Nuclear protein localization protein 4 (CTHT_0009420) in Chaetomium thermophilum [G0S0B4]

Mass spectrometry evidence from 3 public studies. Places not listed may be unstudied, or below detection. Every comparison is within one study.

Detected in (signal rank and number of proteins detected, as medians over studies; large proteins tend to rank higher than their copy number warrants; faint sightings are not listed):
mycelium — no. 990 of 3700 (1 study)
cultured cells — no. 1800 of 5000 (1 study)

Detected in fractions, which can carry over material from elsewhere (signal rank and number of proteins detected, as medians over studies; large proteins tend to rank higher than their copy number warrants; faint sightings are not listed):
cultured cells, high-molecular-weight SEC fractions — no. 530 of 3000 (1 study)